## Adcy7 Adenylate cyclase type 7, Rattus norvegicus

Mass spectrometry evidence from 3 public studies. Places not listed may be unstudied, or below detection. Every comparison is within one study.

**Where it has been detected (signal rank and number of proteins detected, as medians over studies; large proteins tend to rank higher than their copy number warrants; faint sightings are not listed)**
  bone marrow mesenchymal stromal cells; #1700 of 7300 (1 study)
  biotube graft; #990 of 1600 (1 study)

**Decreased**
  membrane-enriched fraction of rat L6 myoblast cell line differentiated into myotubes | 3 days of differentiation vs undifferentiated myoblasts | 1.7× (n=3)
  membrane-enriched fraction of rat L6 myoblast cell line differentiated into myotubes | 7-day myotubes vs undifferentiated myoblasts | 2.2× (n=3)